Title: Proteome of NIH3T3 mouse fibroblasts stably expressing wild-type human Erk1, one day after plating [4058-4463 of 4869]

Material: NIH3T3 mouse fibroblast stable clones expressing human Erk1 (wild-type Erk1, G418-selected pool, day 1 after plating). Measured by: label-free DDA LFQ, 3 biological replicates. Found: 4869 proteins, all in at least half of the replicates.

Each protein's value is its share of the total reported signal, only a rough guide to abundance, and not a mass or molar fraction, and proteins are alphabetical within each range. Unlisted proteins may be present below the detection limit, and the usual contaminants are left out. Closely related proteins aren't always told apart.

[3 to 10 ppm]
gene	protein_name
Aasdhppt	L-aminoadipate-semialdehyde dehydrogenase-phosphopantetheinyl transferase
Abr	Active breakpoint cluster region-related protein
Abt1	Activator of basal transcription 1
Acbd5	Acyl-CoA-binding domain-containing protein 5
Acbd6	Acyl-CoA-binding domain-containing protein 6
Acsf2	Medium-chain acyl-CoA ligase ACSF2, mitochondrial
Adat2	tRNA-specific adenosine deaminase 2
Adck1	AarF domain-containing protein kinase 1
Agfg2	Arf-GAP domain and FG repeat-containing protein 2
Agpat4	1-acyl-sn-glycerol-3-phosphate acyltransferase delta
Alg11	GDP-Man:Man(3)GlcNAc(2)-PP-Dol alpha-1,2-mannosyltransferase
Alkbh5	RNA demethylase ALKBH5
Amd1/Amd2	S-adenosylmethionine decarboxylase proenzyme 1
Ankib1	Ankyrin repeat and IBR domain-containing protein 1
Ankrd28	Serine/threonine-protein phosphatase 6 regulatory ankyrin repeat subunit A
Ankzf1	tRNA endonuclease ANKZF1
Apbb2	Amyloid beta precursor protein binding family B member 2
Aph1a	Gamma-secretase subunit APH-1A
Appl2	DCC-interacting protein 13-beta
Arhgap31	Rho GTPase-activating protein 31
Arhgef18	Rho guanine nucleotide exchange factor 18
Arhgef25	Rho guanine nucleotide exchange factor 25
Arhgef40	Rho guanine nucleotide exchange factor 40
Ark2n	Protein ARK2N
Arl2bp	ADP-ribosylation factor-like protein 2-binding protein
Arl6ip6	ADP-ribosylation factor-like protein 6-interacting protein 6
Armcx3	Armadillo repeat-containing X-linked protein 3
Arnt	Aryl hydrocarbon receptor nuclear translocator
Asb6	Ankyrin repeat and SOCS box protein 6
Atf7	Cyclic AMP-dependent transcription factor ATF-7
Atp11a	Phospholipid-transporting ATPase IH
Atp2b4	Plasma membrane calcium-transporting ATPase 4
Atp2c1	Calcium-transporting ATPase type 2C member 1
Atxn3	Ataxin-3
Aurka	Aurora kinase A
B4galt1	Beta-1,4-galactosyltransferase 1
B4gat1	Beta-1,4-glucuronyltransferase 1
Bcar1	Breast cancer anti-estrogen resistance protein 1
Bcas3	BCAS3 microtubule associated cell migration factor
Bcl7c	B-cell CLL/lymphoma 7 protein family member C
Becn1	Beclin-1
Bloc1s4	Biogenesis of lysosome-related organelles complex 1 subunit 4
Bmp2k	BMP-2-inducible protein kinase
Brd3	Bromodomain-containing protein 3
C1galt1	Glycoprotein-N-acetylgalactosamine 3-beta-galactosyltransferase 1
Cage1	Cancer-associated gene 1 protein homolog
Calcoco1	Calcium-binding and coiled-coil domain-containing protein 1
Camkk1	Calcium/calmodulin-dependent protein kinase kinase 1
Camsap2	Calmodulin-regulated spectrin-associated protein 2
Ccdc51	Mitochondrial potassium channel
Ccdc80	Coiled-coil domain-containing protein 80
Ccnd2	G1/S-specific cyclin-D2
Ccny	Cyclin-Y
Cdk7	Cyclin-dependent kinase 7
Cdr2l	Cerebellar degeneration-related protein 2-like
Cebpb	CCAAT/enhancer-binding protein beta
Cfap418	Cilia- and flagella-associated protein 418
Cgref1	Cell growth regulator with EF hand domain protein 1
Chkb	Choline/ethanolamine kinase
Ciao3	Cytosolic iron-sulfur assembly component 3
Clp1	Polyribonucleotide 5'-hydroxyl-kinase Clp1
Cmas	N-acylneuraminate cytidylyltransferase
Cnot4	CCR4-NOT transcription complex subunit 4
Cnot7	CCR4-NOT transcription complex subunit 7
Cnst	Consortin
Coa6	Cytochrome c oxidase assembly factor 6 homolog
Cog6	Conserved oligomeric Golgi complex subunit 6
Coil	Coilin
Coro7	Coronin-7
Cox20	Cytochrome c oxidase assembly protein COX20, mitochondrial
Cpsf4	Cleavage and polyadenylation specificity factor subunit 4
Crebbp	Histone lysine acetyltransferase CREBBP
Creg1	Protein CREG1
Csad	Cysteine sulfinic acid decarboxylase
Ctc1	CST complex subunit CTC1
Ctdspl2	CTD small phosphatase-like protein 2
Custos	Protein CUSTOS
Dars2	Aspartate--tRNA ligase, mitochondrial
Dda1	DET1- and DDB1-associated protein 1
Ddx28	Probable ATP-dependent RNA helicase DDX28
Ddx41	Probable ATP-dependent RNA helicase DDX41
Dguok	Deoxyguanosine kinase, mitochondrial
Dhrs13	Dehydrogenase/reductase SDR family member 13
Dhx8	ATP-dependent RNA helicase DHX8
Dnase2	Deoxyribonuclease-2-alpha
Dnmbp	Dynamin-binding protein
Dock5	Dedicator of cytokinesis protein 5
Dpcd	Protein DPCD
Dph5	Diphthine methyl ester synthase
Dpm3	Dolichol-phosphate mannosyltransferase subunit 3
Dtnbp1	Dysbindin
Dynlt3	Dynein light chain Tctex-type 3
Ecd	Protein ecdysoneless homolog
Ect2	Protein ECT2
Eif4ebp2	Eukaryotic translation initiation factor 4E-binding protein 2
Eif4enif1	Eukaryotic translation initiation factor 4E transporter
Eipr1	EARP and GARP complex-interacting protein 1
Elmod2	ELMO domain-containing protein 2
Elp5	Elongator complex protein 5
Epb41l1	Band 4.1-like protein 1
Eppk1	Epiplakin
Erf	ETS domain-containing transcription factor ERF
Erg28	Ergosterol biosynthetic protein 28 homolog
Erlec1	Endoplasmic reticulum lectin 1
Ess2	Splicing factor ESS-2 homolog
Etv6	Transcription factor ETV6
Ezh2	Histone-lysine N-methyltransferase EZH2
Faim	Fas apoptotic inhibitory molecule 1
Fam133b	Protein FAM133B
Fam83d	Protein FAM83D
Fbn1	Fibrillin-1
Fbxl8	F-box/LRR-repeat protein 8
Fbxo3	F-box only protein 3
Fbxo30	F-box only protein 30
Fbxo38	F-box only protein 38
Fcgrt	IgG receptor FcRn large subunit p51
Fcho2	F-BAR domain only protein 2
Fgfr1	Fibroblast growth factor receptor 1
Fnbp4	Formin-binding protein 4
Fndc3a	Fibronectin type-III domain-containing protein 3A
Fosl1	Fos-related antigen 1
Frmd6	FERM domain-containing protein 6
Frmd8	FERM domain-containing protein 8
Fxyd5	FXYD domain-containing ion transport regulator 5
Fzd2	Frizzled-2
G6pc3	Glucose-6-phosphatase 3
Gcdh	Glutaryl-CoA dehydrogenase, mitochondrial
Gfer	FAD-linked sulfhydryl oxidase ALR
Gga3	ADP-ribosylation factor-binding protein GGA3
Glrx2	Glutaredoxin-2, mitochondrial
Gmpr2	GMP reductase 2
Golga7	Golgin subfamily A member 7
Gorab	RAB6-interacting golgin
Gpatch11	G patch domain-containing protein 11
Gpn3	GPN-loop GTPase 3
Gsdmd	Gasdermin-D
Gtf2a1	Transcription initiation factor IIA subunit 1
Gtf3c2	General transcription factor 3C polypeptide 2
Haus8	HAUS augmin-like complex subunit 8
Hdac6	Protein deacetylase HDAC6
Helb	DNA helicase B
Hgsnat	Heparan-alpha-glucosaminide N-acetyltransferase
Hist1h2ap/Hist1h2ao/Hist1h2an/…	Histone H2A type 1-P
Hmgn2	Non-histone chromosomal protein HMG-17
Hsd17b11	Estradiol 17-beta-dehydrogenase 11
Ift140	Intraflagellar transport protein 140 homolog
Ift27	Intraflagellar transport protein 27 homolog
Igf1r	Insulin-like growth factor 1 receptor
Il1rl1	Interleukin-1 receptor-like 1
Isg20l2	Interferon-stimulated 20 kDa exonuclease-like 2
Kctd5	BTB/POZ domain-containing protein KCTD5
Kdelr1/Kdelr2	ER lumen protein-retaining receptor 1
Kdm3b	Lysine-specific demethylase 3B
Kdm4a	Lysine-specific demethylase 4A
Kifap3	Kinesin-associated protein 3
Kin	DNA/RNA-binding protein KIN17
Klf4	Krueppel-like factor 4
Klhl11	Kelch-like protein 11
Knop1	Lysine-rich nucleolar protein 1
Layn	Layilin
Lgals3bp	Galectin-3-binding protein
Lmcd1	LIM and cysteine-rich domains protein 1
Lonp2	Lon protease homolog 2, peroxisomal
Lrrc7	Leucine-rich repeat-containing protein 7
Ltbp3	Latent-transforming growth factor beta-binding protein 3
Ly6c1/Ly6c2	Lymphocyte antigen 6C1
Lyplal1	Lysophospholipase-like protein 1
Maea	E3 ubiquitin-protein transferase MAEA
Maged1	Melanoma-associated antigen D1
Maip1	m-AAA protease-interacting protein 1, mitochondrial
Man1b1	Endoplasmic reticulum mannosyl-oligosaccharide 1,2-alpha-mannosidase
Map3k21	Mitogen-activated protein kinase kinase kinase 21
Map4k4	Mitogen-activated protein kinase kinase kinase kinase 4
Marveld1	MARVEL domain-containing protein 1
Matn2	Matrilin-2
Mbd2	Methyl-CpG-binding domain protein 2
Mboat7	Membrane-bound acylglycerophosphatidylinositol O-acyltransferase MBOAT7
Mdp1	Magnesium-dependent phosphatase 1
Med1	Mediator of RNA polymerase II transcription subunit 1
Med14	Mediator of RNA polymerase II transcription subunit 14
Med17	Mediator of RNA polymerase II transcription subunit 17
Med23	Mediator of RNA polymerase II transcription subunit 23
Med24	Mediator of RNA polymerase II transcription subunit 24
Med27	Mediator of RNA polymerase II transcription subunit 27
Med28	Mediator of RNA polymerase II transcription subunit 28
Mfn1	Mitofusin-1
Mfn2	Mitofusin-2
Mgrn1	E3 ubiquitin-protein ligase MGRN1
Mkln1	Muskelin
Mlh1	DNA mismatch repair protein Mlh1
Mnat1	CDK-activating kinase assembly factor MAT1
Mob1a	MOB kinase activator 1A
Mpv17	Mitochondrial inner membrane protein Mpv17
Mrpl18	Large ribosomal subunit protein uL18m
Mrpl32	Large ribosomal subunit protein bL32m
Mrpl34	Large ribosomal subunit protein bL34m
Mrpl35	Large ribosomal subunit protein bL35m
Mrpl48	Large ribosomal subunit protein mL48
Mrps11	Small ribosomal subunit protein uS11m
Mrps16	Small ribosomal subunit protein bS16m
Mrps21	Small ribosomal subunit protein bS21m
Mrrf	Ribosome-recycling factor, mitochondrial
Msln	Mesothelin
Msra	Mitochondrial peptide methionine sulfoxide reductase
Mta3	Metastasis-associated protein MTA3
Mtco1	Cytochrome c oxidase subunit 1
Mtfr1l	Mitochondrial fission regulator 1-like
Mtmr3	Phosphatidylinositol-3,5-bisphosphate 3-phosphatase MTMR3
Myo7a	Unconventional myosin-VIIa
Naa30	N-alpha-acetyltransferase 30
Ncapd3	Condensin-2 complex subunit D3
Ndufa7	NADH dehydrogenase [ubiquinone] 1 alpha subcomplex subunit 7
Nepro	Nucleolus and neural progenitor protein
Nf1	Neurofibromin
Nfyc	Nuclear transcription factor Y subunit gamma
Nhlrc3	NHL repeat-containing protein 3
Nme7	Nucleoside diphosphate kinase homolog 7
Noa1	Nitric oxide-associated protein 1
Nrde2	Nuclear exosome regulator NRDE2
Nsmce1	Non-structural maintenance of chromosomes element 1 homolog
Nsmce3	Non-structural maintenance of chromosomes element 3 homolog
Nsrp1	Nuclear speckle splicing regulatory protein 1
Nt5dc1	5'-nucleotidase domain-containing protein 1
Ntpcr	Cancer-related nucleoside-triphosphatase homolog
Orc5	Origin recognition complex subunit 5
Osbpl11	Oxysterol-binding protein-related protein 11
Pafah2	Platelet-activating factor acetylhydrolase 2, cytoplasmic
Paox	Peroxisomal N(1)-acetyl-spermine/spermidine oxidase
Parp4	Protein mono-ADP-ribosyltransferase PARP4
Pbk	Lymphokine-activated killer T-cell-originated protein kinase
Pcdhga4	Protocadherin gamma-A4
Pdcd2	Programmed cell death protein 2
Pdcl	Phosducin-like protein
Pdgfra	Platelet-derived growth factor receptor alpha
Pdss2	All trans-polyprenyl-diphosphate synthase PDSS2
Pdzd11	PDZ domain-containing protein 11
Pex16	Peroxisomal membrane protein PEX16
Pgk2	Phosphoglycerate kinase 2
Phf6	PHD finger protein 6
Pigk	GPI-anchor transamidase
Pign	GPI ethanolamine phosphate transferase 1
Pisd	Phosphatidylserine decarboxylase proenzyme, mitochondrial
Pitpnm1	Membrane-associated phosphatidylinositol transfer protein 1
Plekhf1	Pleckstrin homology domain-containing family F member 1
Plin4	Perilipin-4
Pogz	Pogo transposable element with ZNF domain
Pold3	DNA polymerase delta subunit 3
Pole4	DNA polymerase epsilon subunit 4
Polr1g	DNA-directed RNA polymerase I subunit RPA34
Pon3	Serum paraoxonase/lactonase 3
Ppif	Peptidyl-prolyl cis-trans isomerase F, mitochondrial
Ppip5k2	Inositol hexakisphosphate and diphosphoinositol-pentakisphosphate kinase 2
Ppm1l	Protein phosphatase 1L
Ppp1r21	Protein phosphatase 1 regulatory subunit 21
Ppp3cb	Serine/threonine-protein phosphatase 2B catalytic subunit beta isoform
Ppt2	Lysosomal thioesterase PPT2
Prkd1	Serine/threonine-protein kinase D1
Prkrip1	PRKR-interacting protein 1
Prmt7	Protein arginine N-methyltransferase 7
Prpf18	Pre-mRNA-splicing factor 18
Prpf39	Pre-mRNA-processing factor 39
Pspc1	Paraspeckle component 1
Ptgr2	Prostaglandin reductase 2
Ptpn2	Tyrosine-protein phosphatase non-receptor type 2
Ptpn9	Tyrosine-protein phosphatase non-receptor type 9
Ptpra	Receptor-type tyrosine-protein phosphatase alpha
Ptpre	Receptor-type tyrosine-protein phosphatase epsilon
Pxk	PX domain-containing protein kinase-like protein
Qtrt2	Queuine tRNA-ribosyltransferase accessory subunit 2
Rab43	Ras-related protein Rab-43
Rab8b	Ras-related protein Rab-8B
Rabepk	Rab9 effector protein with kelch motifs
Rabl6	Rab-like protein 6
Rad51	DNA repair protein RAD51 homolog 1
Raf1	RAF proto-oncogene serine/threonine-protein kinase
Ranbp9	Ran-binding protein 9
Rars2	Probable arginine--tRNA ligase, mitochondrial
Rassf1	Ras association domain-containing protein 1
Rbbp6	E3 ubiquitin-protein ligase RBBP6
Rbm33	RNA-binding protein 33
Rbm7	RNA-binding protein 7
Rflnb	Refilin-B
Rfx1	MHC class II regulatory factor RFX1
Rhbdd1	Rhomboid-related protein 4
Rigi	Antiviral innate immune response receptor RIG-I
Riok1	Serine/threonine-protein kinase RIO1
Riox1	Ribosomal oxygenase 1
Rnaseh2a	Ribonuclease H2 subunit A
Rnaseh2c	Ribonuclease H2 subunit C
Rnf11	RING finger protein 11
Rnf114	E3 ubiquitin-protein ligase RNF114
Rnf121	E3 ubiquitin ligase Rnf121
Rpap1	RNA polymerase II-associated protein 1
Rpp25l	Ribonuclease P protein subunit p25-like protein
Rtf2	Replication termination factor 2
S100a16	Protein S100-A16
Sars2	Serine--tRNA ligase, mitochondrial
Sccpdh	Saccharopine dehydrogenase-like oxidoreductase
Sco1	Protein SCO1 homolog, mitochondrial
Sdc1	Syndecan-1
Sdk2	Protein sidekick-2
Sec11c	Signal peptidase complex catalytic subunit SEC11C
Sfswap	Splicing factor, suppressor of white-apricot homolog
Sgcd	Delta-sarcoglycan
Sh3bp1	SH3 domain-binding protein 1
Shq1	Protein SHQ1 homolog
Sipa1l1	Signal-induced proliferation-associated 1-like protein 1
Sipa1l3	Signal-induced proliferation-associated 1-like protein 3
Slc15a4	Solute carrier family 15 member 4
Slc20a2	Sodium-dependent phosphate transporter 2
Slc25a15	Mitochondrial ornithine transporter 1
Slc35a1	CMP-sialic acid transporter
Slc38a4	Sodium-coupled neutral amino acid transporter 4
Slc39a11	Zinc transporter ZIP11
Smarcd1	SWI/SNF-related matrix-associated actin-dependent regulator of chromatin subfamily D member 1
Smc5	Structural maintenance of chromosomes protein 5
Smc6	Structural maintenance of chromosomes protein 6
Smg8	Nonsense-mediated mRNA decay factor SMG8
Smim12	Small integral membrane protein 12
Smim7	Small integral membrane protein 7
Smyd2	N-lysine methyltransferase SMYD2
Snx33	Sorting nexin-33
Snx8	Sorting nexin-8
Sorcs2	VPS10 domain-containing receptor SorCS2
Sowahc	Ankyrin repeat domain-containing protein SOWAHC
Sox6	Transcription factor SOX-6
Spag5	Sperm-associated antigen 5
Spc25	Kinetochore protein Spc25
Sppl2a	Signal peptide peptidase-like 2A
Spryd7	SPRY domain-containing protein 7
Sptlc1	Serine palmitoyltransferase 1
Sptlc2	Serine palmitoyltransferase 2
Srek1	Splicing regulatory glutamine/lysine-rich protein 1
Srfbp1	Serum response factor-binding protein 1
Srgap3	SLIT-ROBO Rho GTPase-activating protein 3
Srp19	Signal recognition particle 19 kDa protein
Stard5	StAR-related lipid transfer protein 5
Stat5b	Signal transducer and activator of transcription 5B
Stx18	Syntaxin-18
Stx6	Syntaxin-6
Tacc1	Transforming acidic coiled-coil-containing protein 1
Taf9/Taf9b	Transcription initiation factor TFIID subunit 9
Taok3	Serine/threonine-protein kinase TAO3
Tdrkh	Tudor and KH domain-containing protein
Tefm	Transcription elongation factor, mitochondrial
Tent4b	Terminal nucleotidyltransferase 4B
Tfdp1	Transcription factor Dp-1
Tgfbi	Transforming growth factor-beta-induced protein ig-h3
Thg1l	Probable tRNA(His) guanylyltransferase
Thoc6	THO complex subunit 6 homolog
Thyn1	Thymocyte nuclear protein 1
Timm21	Mitochondrial import inner membrane translocase subunit Tim21
Tm9sf1	Transmembrane 9 superfamily member 1
Tmem160	Transmembrane protein 160
Tmem222	Transmembrane protein 222
Tmem230	Transmembrane protein 230
Tmem9	Proton-transporting V-type ATPase complex assembly regulator TMEM9
Tnfaip8	Tumor necrosis factor alpha-induced protein 8
Tnfrsf10b	Tumor necrosis factor receptor superfamily member 10B
Toe1	Target of EGR1 protein 1
Tor1a	Torsin-1A
Tor3a	Torsin-3A
Tpbg	Trophoblast glycoprotein
Tpmt	Thiopurine S-methyltransferase
Trim3	Tripartite motif-containing protein 3
Trip12	E3 ubiquitin-protein ligase TRIP12
Trip4	Activating signal cointegrator 1
Trip6	Thyroid receptor-interacting protein 6
Trmt1l	tRNA (guanine(27)-N(2))-dimethyltransferase
Tsc2	Tuberin
Tsc22d1	TSC22 domain family protein 1
Tspan31	Tetraspanin-31
Ttc33	Tetratricopeptide repeat protein 33
Ttf2	Transcription termination factor 2
Ttk	Dual specificity protein kinase TTK
Ttpal	Alpha-tocopherol transfer protein-like
Ubox5	RING finger protein 37
Ubxn6	UBX domain-containing protein 6
Ugcg	Ceramide glucosyltransferase
Usp25	Ubiquitin carboxyl-terminal hydrolase 25
Usp34	Ubiquitin carboxyl-terminal hydrolase 34
Usp46/Usp12	Ubiquitin carboxyl-terminal hydrolase 46
Uvrag	UV radiation resistance-associated protein
Vcam1	Vascular cell adhesion protein 1
Virma	Protein virilizer homolog
Vma21	Vacuolar ATPase assembly integral membrane protein Vma21
Vps33a	Vacuolar protein sorting-associated protein 33A
Vps37c	Vacuolar protein sorting-associated protein 37C
Vrk2	Serine/threonine-protein kinase VRK2
Wac	WW domain-containing adapter protein with coiled-coil
Wapl	Wings apart-like protein homolog
Wars2	Tryptophan--tRNA ligase, mitochondrial
Wbp4	WW domain-binding protein 4
Wdr37	WD repeat-containing protein 37
Wdr44	WD repeat-containing protein 44
Wdr55	WD repeat-containing protein 55
Wdr81	WD repeat-containing protein 81
Wdr91	WD repeat-containing protein 91
Yipf5	Protein YIPF5
Ythdc1	YTH domain-containing protein 1
Zbtb20	Zinc finger and BTB domain-containing protein 20
Zbtb7a	Zinc finger and BTB domain-containing protein 7A
Zeb2	Zinc finger E-box-binding homeobox 2
Zmym4	Zinc finger MYM-type protein 4
Znf830	Zinc finger protein 830
Zswim8	Zinc finger SWIM domain-containing protein 8